== TGGT1_210408, HMG (High mobility group) box domain-containing protein, Toxoplasma gondii [S7UPQ8] ==

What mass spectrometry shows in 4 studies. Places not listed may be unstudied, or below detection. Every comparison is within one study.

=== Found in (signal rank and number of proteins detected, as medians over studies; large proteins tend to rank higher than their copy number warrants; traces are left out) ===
- cultured cells: #1000 of 2600 (1 study)
- tachyzoites: #2800 of 4800 (2 studies, 1900 to 3600)

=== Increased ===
- cultured human cells; Toxoplasma gondii infection vs uninfected: quantified only in infected (n=6)